pdk1.L (Protein-serine/threonine kinase) in Xenopus laevis [Q6IR88]

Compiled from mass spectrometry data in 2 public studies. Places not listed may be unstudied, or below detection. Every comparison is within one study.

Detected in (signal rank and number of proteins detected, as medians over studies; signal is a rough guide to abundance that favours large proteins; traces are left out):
- oocytes  rank 2600 of 5100 (1 study)

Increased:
- dexamethasone (48 h) vs not induced [Xenopus laevis A6-MCI kidney epithelial cells (inducible Multicilin)]: 1.5× (n=3)
- dexamethasone (72 h) vs not induced [Xenopus laevis A6-MCI kidney epithelial cells (inducible Multicilin)]: 1.7× (n=3)